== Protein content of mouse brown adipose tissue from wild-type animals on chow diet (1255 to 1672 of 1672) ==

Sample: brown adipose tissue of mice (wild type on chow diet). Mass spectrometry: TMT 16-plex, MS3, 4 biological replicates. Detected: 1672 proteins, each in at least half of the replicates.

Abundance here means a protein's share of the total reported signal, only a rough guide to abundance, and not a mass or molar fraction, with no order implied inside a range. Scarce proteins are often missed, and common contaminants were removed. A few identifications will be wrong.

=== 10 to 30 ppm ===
Alanine--tRNA ligase, cytoplasmic (Aars1); ATP-binding cassette sub-family E member 1 (Abce1); Lysophosphatidic acid phosphatase type 6 (Acp6); Adenylosuccinate lyase (Adsl); Adenylosuccinate synthetase isozyme 2 (Adss2); 1-acyl-sn-glycerol-3-phosphate acyltransferase alpha (Agpat1); Aminoacyl tRNA synthase complex-interacting multifunctional protein 1 (Aimp1); Aldose reductase-related protein 2 (Akr1b8); Aldehyde dehydrogenase family 3 member B2 (Aldh3b2); Alpha-methylacyl-CoA racemase (Amacr); Aldehyde oxidase 1 (Aox1); AP-2 complex subunit alpha-1 (Ap2a1); ADP-ribosylation factor 4 (Arf4); Aspartoacylase (Aspa); Aspartyl/asparaginyl beta-hydroxylase (Asph); V-type proton ATPase subunit D (Atp6v1d); Basal cell adhesion molecule (Bcam); Branched-chain alpha-ketoacid dehydrogenase kinase (Bckdk); Mitochondrial chaperone BCS1 (Bcs1l); Myc box-dependent-interacting protein 1 (Bin1).
Bone marrow stromal antigen 2 (Bst2); Complement C4-B (C4b); Caldesmon 1 (Cald1); Macrophage-capping protein (Capg); Calpastatin (Cast); Caveolae-associated protein 3 (Cavin3); PAT complex subunit CCDC47 (Ccdc47); Cadherin-13 (Cdh13); Coiled-coil-helix-coiled-coil-helix domain-containing protein 2 (Chchd2); Coiled-coil-helix-coiled-coil-helix domain-containing protein 7 (Chchd7); Chloride intracellular channel protein 6 (Clic6); COX assembly mitochondrial protein homolog (Cmc1); Cytochrome c oxidase assembly factor 3 homolog, mitochondrial (Coa3); Collagen alpha-2(IV) chain (Col4a2); Catechol O-methyltransferase domain-containing protein 1 (Comtd1); Coatomer subunit alpha (Copa); 2-methoxy-6-polyprenyl-1,4-benzoquinol methylase, mitochondrial (Coq5); Cytochrome c oxidase subunit 8B, mitochondrial (Cox8b); Copine-1 (Cpne1); Complement component receptor 1-like protein (Cr1l).
Cysteine-rich protein 2 (Crip2); Adapter molecule crk (Crk); Crk-like protein (Crkl); Quinone oxidoreductase-like protein 2 (Cryzl2); Cullin-4B (Cul4b); Cytoplasmic FMR1-interacting protein 1 (Cyfip1); Probable ATP-dependent RNA helicase DDX17 (Ddx17); ATP-dependent RNA helicase DDX4 (Ddx4); Diacylglycerol O-acyltransferase 1 (Dgat1); ATP-dependent RNA helicase A (Dhx9); DnaJ homolog subfamily A member 2 (Dnaja2); DnaJ homolog subfamily C member 8 (Dnajc8); EH domain-containing protein 3 (Ehd3); Eukaryotic translation initiation factor 2A (Eif2a); Eukaryotic translation initiation factor 3 subunit F (Eif3f); Protein 4.1 (Epb41); Enhancer of rudimentary homolog (Erh); Endoplasmic reticulum resident protein 29 (Erp29); Oxaloacetate tautomerase FAHD1, mitochondrial (Fahd1); Phenylalanine--tRNA ligase alpha subunit (Farsa).
Fructose-1,6-bisphosphatase isozyme 2 (Fbp2); Peptidyl-prolyl cis-trans isomerase FKBP8 (Fkbp8); Far upstream element-binding protein 1 (Fubp1); FUN14 domain-containing protein 2 (Fundc2); Galactose mutarotase (Galm); GMP synthase [glutamine-hydrolyzing] (Gmps); Guanine nucleotide-binding protein subunit alpha-14 (Gna14); Guanine nucleotide-binding protein G(o) subunit alpha (Gnao1); Guanine nucleotide-binding protein G(q) subunit alpha (Gnaq); Eukaryotic peptide chain release factor GTP-binding subunit ERF3A (Gspt1); Eukaryotic peptide chain release factor GTP-binding subunit ERF3B (Gspt2); Glutathione synthetase (Gss); Hexokinase HKDC1 (Hkdc1); High mobility group protein B2 (Hmgb2); Heat shock 70 kDa protein 12B (Hspa12b); Heat shock protein beta-6 (Hspb6); Hyccin 2 (Hycc2); Immunoglobulin kappa chain variable 6-17 (Igkv6-17); Ras GTPase-activating-like protein IQGAP1 (Iqgap1); Iron-sulfur cluster assembly enzyme ISCU (Iscu).
Inter-alpha-trypsin inhibitor heavy chain H1 (Itih1); Immunoglobulin J chain (Jchain); Trans-L-3-hydroxyproline dehydratase (L3hypdh); Laminin subunit alpha-5 (Lama5); Leucine--tRNA ligase, cytoplasmic (Lars1); Phospholysine phosphohistidine inorganic pyrophosphate phosphatase (Lhpp); Phosphatidate phosphatase LPIN1 (Lpin1); Microtubule-actin cross-linking factor 1, isoforms 1/2/3/4 (Macf1); Dual specificity mitogen-activated protein kinase kinase 1 (Map2k1); Mitochondrial antiviral-signaling protein (Mavs); Magnesium-dependent phosphatase 1 (Mdp1); Mitochondrial fission factor (Mff); Corrinoid adenosyltransferase MMAB (Mmab); 3-mercaptopyruvate sulfurtransferase (Mpst); Large ribosomal subunit protein uL10m (Mrpl10); Large ribosomal subunit protein uL15m (Mrpl15); Large ribosomal subunit protein mL37 (Mrpl37); Large ribosomal subunit protein mL40 (Mrpl40); Small ribosomal subunit protein mS31 (Mrps31); Small ribosomal subunit protein bS6m (Mrps6).
Ribosome-recycling factor, mitochondrial (Mrrf); Mitochondrial carrier homolog 1 (Mtch1); Metaxin-2 (Mtx2); Myosin regulatory light polypeptide 9 (Myl9); Myotilin (Myot); NADH dehydrogenase [ubiquinone] 1 alpha subcomplex subunit 1 (Ndufa1); E3 ubiquitin-protein ligase NEDD4 (Nedd4); Neurolysin, mitochondrial (Nln); Nucleolar protein 3 (Nol3); NSFL1 cofactor p47 (Nsfl1c); NAD-capped RNA hydrolase NUDT12 (Nudt12); Optic atrophy 3 protein homolog (Opa3); Palmdelphin (Palmd); Proliferating cell nuclear antigen (Pcna); Choline-phosphate cytidylyltransferase A (Pcyt1a); Programmed cell death 6-interacting protein (Pdcd6ip); [Pyruvate dehydrogenase (acetyl-transferring)] kinase isozyme 1, mitochondrial (Pdk1); [Pyruvate dehydrogenase [acetyl-transferring]]-phosphatase 2, mitochondrial (Pdp2); Peroxisomal membrane protein PEX14 (Pex14); Platelet factor 4 (Pf4).
Phosphoethanolamine/phosphocholine phosphatase (Phospho1); 1-phosphatidylinositol 4,5-bisphosphate phosphodiesterase beta-3 (Plcb3); Perilipin-3 (Plin3); Protein phosphatase 1 regulatory subunit 7 (Ppp1r7); 5'-AMP-activated protein kinase catalytic subunit alpha-1 (Prkaa1); Prostamide/prostaglandin F synthase (Prxl2b); 26S proteasome non-ATPase regulatory subunit 7 (Psmd7); Pyrroline-5-carboxylate reductase 3 (Pycr3); Ras-related protein Ral-B (Ralb); Retinol dehydrogenase 13 (Rdh13); Mitochondrial Rho GTPase 2 (Rhot2); Large ribosomal subunit protein eL36 (Rpl36); Protein S100-B (S100b); Small COPII coat GTPase SAR1A (Sar1a); Small COPII coat GTPase SAR1B (Sar1b); Secernin-3 (Scrn3); Succinate dehydrogenase assembly factor 2, mitochondrial (Sdhaf2); Protein transport protein Sec31A (Sec31a); Septin-11 (Septin11); Septin-8 (Septin8).
Sideroflexin-5 (Sfxn5); SH3 domain-binding glutamic acid-rich-like protein 3 (Sh3bgrl3); NAD-dependent protein deacetylase sirtuin-2 (Sirt2); Sickle tail protein (Skt); Mitochondrial glutamate carrier 1 (Slc25a22); U1 small nuclear ribonucleoprotein 70 kDa (Snrnp70); Serine/arginine-rich splicing factor 1 (Srsf1); Syntaxin-4 (Stx4); Prolactin-induced protein (Sva); Transforming acidic coiled-coil-containing protein 1 (Tacc1); Tapasin (Tapbp); Mitochondrial import inner membrane translocase subunit Tim10 B (Timm10b); Putative mitochondrial import inner membrane translocase subunit Tim8 A-B (Timm8a2); Tight junction protein 1 (Tjp1); Trimethyllysine dioxygenase, mitochondrial (Tmlhe); 182 kDa tankyrase-1-binding protein (Tnks1bp1); Mitochondrial import receptor subunit TOM40 homolog (Tomm40); Translin-associated protein X (Tsnax); Thioredoxin domain-containing protein 5 (Txndc5); UDP-N-acetylhexosamine pyrophosphorylase (Uap1).
SUMO-activating enzyme subunit 2 (Uba2); UDP-glucose 6-dehydrogenase (Ugdh); Ubiquinol-cytochrome c reductase complex assembly factor 2 (Uqcc2); Valine--tRNA ligase (Vars1); Vacuolar protein sorting-associated protein 26A (Vps26a); Xaa-Pro aminopeptidase 3 (Xpnpep3); Y-box-binding protein 1 (Ybx1); Zyxin (Zyx).

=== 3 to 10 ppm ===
Alanine--tRNA ligase, mitochondrial (Aars2); Actin-binding LIM protein 1 (Ablim1); Low molecular weight phosphotyrosine protein phosphatase (Acp1); Actin-related protein 3B (Actr3b); Alpha-adducin (Add1); Afamin (Afm); Adenosylhomocysteinase (Ahcy); A-kinase anchor protein 1, mitochondrial (Akap1); MICOS complex subunit Mic27 (Apool); ADP-ribosylation factor-like protein 2 (Arl2); Ecto-ADP-ribosyltransferase 3 (Art3); V-type proton ATPase subunit H (Atp6v1h); Ataxin-2 (Atxn2); Complement component C7 (C7); Caprin-1 (Caprin1); Mitochondrial potassium channel (Ccdc51); Coiled-coil domain-containing protein 90B, mitochondrial (Ccdc90b); CMRF35-like molecule 9 (Cd300lg); Protein CDV3 (Cdv3); Anamorsin (Ciapin1); Cytoskeleton-associated protein 4 (Ckap4); Coatomer subunit gamma-1 (Copg1).
Alpha-crystallin B chain (Cryab); Catenin beta-1 (Ctnnb1); NADH-cytochrome b5 reductase 1 (Cyb5r1); Dolichyl-diphosphooligosaccharide--protein glycosyltransferase 48 kDa subunit (Ddost); ATP-dependent RNA helicase DDX1 (Ddx1); Dehydrogenase/reductase SDR family member 11 (Dhrs11); Dehydrogenase/reductase SDR family member 7B (Dhrs7b); Dematin (Dmtn); Aspartyl aminopeptidase (Dnpep); Protein dpy-30 homolog (Dpy30); Cytoplasmic dynein 1 light intermediate chain 1 (Dync1li1); Early endosome antigen 1 (Eea1); Peroxisomal bifunctional enzyme (Ehhadh); Eukaryotic translation initiation factor 1 (Eif1); Eukaryotic translation initiation factor 2 subunit 1 (Eif2s1); Eukaryotic translation initiation factor 3 subunit B (Eif3b); Eukaryotic translation initiation factor 3 subunit I (Eif3i); Eukaryotic translation initiation factor 4 gamma 1 (Eif4g1); Eukaryotic translation initiation factor 4 gamma 2 (Eif4g2); ER membrane protein complex subunit 2 (Emc2); Epidermal growth factor receptor substrate 15-like 1 (Eps15l1); Exocyst complex component 1 (Exoc1).
FAS-associated death domain protein (Fadd); Peptidyl-prolyl cis-trans isomerase FKBP4 (Fkbp4); FAD synthase (Flad1); Flotillin-1 (Flot1); Fragile X messenger ribonucleoprotein 1 (Fmr1); Fascin (Fscn1); Stalled ribosome sensor GCN1 (Gcn1); ATPase GET3 (Get3); Golgi apparatus protein 1 (Glg1); Cytokine-like nuclear factor N-PAC (Glyr1); Golgi SNAP receptor complex member 1 (Gosr1); Aspartate aminotransferase, cytoplasmic (Got1); Glycerol kinase (Gykl1); Histocompatibility 2, Q region locus 4 (H2-Q4); Histidine--tRNA ligase, mitochondrial (Hars2); Haloacid dehalogenase-like hydrolase domain-containing protein 3 (Hdhd3); High mobility group protein HMG-I/HMG-Y (Hmga1); GTPase HRas (Hras); Iron-sulfur cluster assembly factor IBA57, mitochondrial (Iba57); Intercellular adhesion molecule 1 (Icam1); Isochorismatase domain-containing protein 2B (Isoc2b); Inositol 1,4,5-trisphosphate-gated calcium channel ITPR2 (Itpr2).
KN motif and ankyrin repeat domain-containing protein 2 (Kank2); Lysine--tRNA ligase (Kars1); BTB/POZ domain-containing protein KCTD12 (Kctd12); Kinectin (Ktn1); Ragulator complex protein LAMTOR2 (Lamtor2); Probable leucine--tRNA ligase, mitochondrial (Lars2); Galectin-12 (Lgals12); Lymphocyte antigen 6C1 (Ly6c1); Lymphocyte antigen 6C2 (Ly6c2); m-AAA protease-interacting protein 1, mitochondrial (Maip1); Microtubule-associated protein tau (Mapt); Mitochondrial calcium uniporter regulator 1 (Mcur1); Methionine aminopeptidase 2 (Metap2); Mitofusin-2 (Mfn2); Protein MIX23 (Mix23); Large ribosomal subunit protein uL1m (Mrpl1); Large ribosomal subunit protein uL3m (Mrpl3); Large ribosomal subunit protein mL44 (Mrpl44); Small ribosomal subunit protein uS14m (Mrps14); Small ribosomal subunit protein uS5m (Mrps5); Small ribosomal subunit protein uS9m (Mrps9); Myosin light chain kinase, smooth muscle (Mylk).
Nicotinate phosphoribosyltransferase (Naprt); ATP-dependent (S)-NAD(P)H-hydrate dehydratase (Naxd); NADH dehydrogenase [ubiquinone] 1 alpha subcomplex assembly factor 2 (Ndufaf2); NADH dehydrogenase [ubiquinone] 1 alpha subcomplex assembly factor 8 (Ndufaf8); Protein NipSnap homolog 1 (Nipsnap1); Nicotinamide/nicotinic acid mononucleotide adenylyltransferase 3 (Nmnat3); Puromycin-sensitive aminopeptidase (Npepps); Deubiquitinase OTUD6B (Otud6b); 3-oxoacyl-[acyl-carrier-protein] synthase, mitochondrial (Oxsm); Poly(A)-binding protein, cytoplasmic 5 (Pabpc5); Pantothenate kinase 2, mitochondrial (Pank2); Ethanolamine-phosphate cytidylyltransferase (Pcyt2); PDZ and LIM domain protein 3 (Pdlim3); Peroxisomal trans-2-enoyl-CoA reductase (Pecr); Prefoldin subunit 2 (Pfdn2); Membrane-associated progesterone receptor component 1 (Pgrmc1); Perilipin-5 (Plin5); Phosphomannomutase 2 (Pmm2); Polymerase delta-interacting protein 2 (Poldip2); Protein phosphatase 1 regulatory subunit 1A (Ppp1r1a); cAMP-dependent protein kinase type I-alpha regulatory subunit (Prkar1a); Proteasome subunit beta type-5 (Psmb5).
26S proteasome non-ATPase regulatory subunit 14 (Psmd14); 26S proteasome non-ATPase regulatory subunit 5 (Psmd5); Ras-related protein Rab-35 (Rab35); Probable arginine--tRNA ligase, mitochondrial (Rars2); Ras-interacting protein 1 (Rasip1); Rho-related GTP-binding protein RhoG (Rhog); Rho-associated protein kinase 2 (Rock2); Large ribosomal subunit protein uL3-like (Rpl3l); Reticulon-3 (Rtn3); RuvB-like 2 (Ruvbl2); Ryanodine receptor 1 (Ryr1); SUMO-activating enzyme subunit 1 (Sae1); Scaffold attachment factor B1 (Safb); Sarcosine dehydrogenase, mitochondrial (Sardh); Protein transport protein Sec23A (Sec23a); Selenide, water dikinase 2 (Sephs2); Epsilon-sarcoglycan (Sgce); Sphingosine-1-phosphate lyase 1 (Sgpl1); Adapter Sh3bgrl (Sh3bgrl); Shootin-1 (Shtn1); Beta-synuclein (Sncb); Small nuclear ribonucleoprotein Sm D1 (Snrpd1).
Mitochondrial inner membrane m-AAA protease component paraplegin (Spg7); Protein SGT1 homolog (Sugt1); SUN domain-containing protein 2 (Sun2); Threonine--tRNA ligase, mitochondrial (Tars2); Transcription elongation factor A protein 1 (Tcea1); Transcription factor A, mitochondrial (Tfam); Mitochondrial import inner membrane translocase subunit Tim17-A (Timm17a); Mitochondrial import inner membrane translocase subunit Tim21 (Timm21); Transmembrane protein 143 (Tmem143); Tropomodulin-3 (Tmod3); Lamina-associated polypeptide 2, isoforms alpha/zeta (Tmpo); Troponin T, slow skeletal muscle (Tnnt1); Tenascin XB (Tnxb); Target of Myb1 membrane trafficking protein (Tom1); Mitochondrial import receptor subunit TOM20 homolog (Tomm20); Nucleoprotein TPR (Tpr); Trafficking protein particle complex 8 (Trappc8); Thioredoxin reductase 3 (Txnrd3); Vacuolar protein sorting-associated protein 4A (Vps4a); ATP-dependent zinc metalloprotease YME1L1 (Yme1l1); SCAN domain containing 3 (Zbed5).

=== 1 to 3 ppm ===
Acyl-coenzyme A synthetase ACSM3, mitochondrial (Acsm3); Agrin (Agrn); Aldehyde dehydrogenase family 16 member A1 (Aldh16a1); Aldehyde dehydrogenase family 3 member B3 (Aldh3b3); ADP-ribosylation factor GTPase-activating protein 2 (Arfgap2); Rho guanine nucleotide exchange factor 12 (Arhgef12); PRA1 family protein 3 (Arl6ip5); BAG family molecular chaperone regulator 3 (Bag3); eIF5-mimic protein 2 (Bzw1); CD5 antigen-like (Cd5l); Coatomer subunit beta' (Copb2); COP9 signalosome complex subunit 8 (Cops8); Dynactin subunit 3 (Dctn3); Triacylglycerol hydrolase DDHD2 (Ddhd2); D-glutamate cyclase, mitochondrial (Dglucy); Dipeptidyl peptidase 2 (Dpp7); Eukaryotic translation initiation factor 3 subunit G (Eif3g); ELAV-like protein 1 (Elavl1); Bis(5'-adenosyl)-triphosphatase enpp4 (Enpp4); Protein FAM234A (Fam234a); Protein FAM98B (Fam98b); Trifunctional purine biosynthetic protein adenosine-3 (Gart); Guanine deaminase (Gda); Beta-adrenergic receptor kinase 1 (Grk2); H-2 class I histocompatibility antigen, L-D alpha chain (H2-L); E3 ubiquitin-protein ligase HUWE1 (Huwe1); Iron-sulfur cluster assembly 1 homolog, mitochondrial (Isca1); KN motif and ankyrin repeat domain-containing protein 3 (Kank3); E3 ubiquitin-protein ligase KCMF1 (Kcmf1).
Importin subunit alpha-7 (Kpna6); Microtubule-associated protein RP/EB family member 2 (Mapre2); Mast cell protease 4 (Mcpt4); MAPK regulated corepressor interacting protein 2 (Mcrip2); Mitoguardin 2 (Miga2); Myeloid cell nuclear differentiation antigen-like protein (Mndal); Methylthioribose-1-phosphate isomerase (Mri1); Large ribosomal subunit protein uL13m (Mrpl13); Small ribosomal subunit protein bS1m (Mrps28); Mitochondrial fission process protein 1 (Mtfp1); Alpha-N-acetylgalactosaminidase (Naga); N-acyl-phosphatidylethanolamine-hydrolyzing phospholipase D (Napepld); NAD(P)H-hydrate epimerase (Naxe); PGC-1 and ERR-induced regulator in muscle protein 1 (Perm1); Phosphoribosylformylglycinamidine synthase (Pfas); Phosphatidylinositol 5-phosphate 4-kinase type-2 beta (Pip4k2b); Serine/threonine-protein phosphatase 5 (Ppp5c); RNA-binding protein 25 (Rbm25); Ras-related protein R-Ras2 (Rras2); NAD(P)H oxidoreductase RTN4IP1, mitochondrial (Rtn4ip1); Actin-histidine N-methyltransferase (Setd3); Solute carrier family 12 member 7 (Slc12a7); Sulfide:quinone oxidoreductase, mitochondrial (Sqor); Syntaxin-binding protein 1 (Stxbp1); Syntaxin-binding protein 2 (Stxbp2); Testis-expressed protein 264 homolog (Tex264); L-threonine aldolase (Tha1); Complex I assembly factor TIMMDC1, mitochondrial (Timmdc1); Tropomodulin-4 (Tmod4).
Troponin T, cardiac muscle (Tnnt2); UDP-glucuronosyltransferase 1-2 (Ugt1a2); von Willebrand factor A domain-containing protein 1 (Vwa1).

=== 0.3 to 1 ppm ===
ATP-binding cassette sub-family B member 10, mitochondrial (Abcb10); ATP-binding cassette sub-family F member 1 (Abcf1); A-kinase anchor protein 12 (Akap12); Phospholipid transfer protein C2CD2L (C2cd2l); Coronin-7 (Coro7); Cytoplasmic dynein 1 light intermediate chain 2 (Dync1li2); Eukaryotic translation initiation factor 3 subunit H (Eif3h); Heat shock protein beta-7 (Hspb7).
Translation initiation factor IF-2, mitochondrial (Mtif2); Myb-binding protein 1A (Mybbp1a); Myomesin-3 (Myom3); Protein phosphatase 1 regulatory subunit 12A (Ppp1r12a); Proteasome subunit alpha type-8 (Psma8); Proteasome activator complex subunit 3 (Psme3); Paxillin (Pxn); Antiviral innate immune response receptor RIG-I (Rigi).
Saccharopine dehydrogenase-like oxidoreductase (Sccpdh); SLAIN motif-containing protein 2 (Slain2); Smoothelin (Smtn); Ankyrin repeat domain-containing protein SOWAHC (Sowahc); Nuclear autoantigen Sp-100 (Sp100); Signal peptidase complex subunit 2 (Spcs2); Syntaxin-12 (Stx12); Translocator protein (Tspo).
Vacuolar protein sorting 13D (Vps13d); von Willebrand factor A domain-containing protein 5A (Vwa5a); WD repeat-containing protein 11 (Wdr11).

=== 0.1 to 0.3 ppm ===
ATP-dependent translocase ABCB1 (Abcb1a); ATP-dependent translocase ABCB1 (Abcb1b); Endonuclease G, mitochondrial (Endog); Importin-9 (Ipo9); Mitochondrial inner membrane protein Mpv17 (Mpv17); Alpha-1-syntrophin (Snta1); Intermembrane lipid transfer protein VPS13A (Vps13a).

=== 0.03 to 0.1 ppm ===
Aldo-keto reductase family 1, member B10 (aldose reductase) (Akr1b10); ATP-dependent DNA/RNA helicase DHX36 (Dhx36).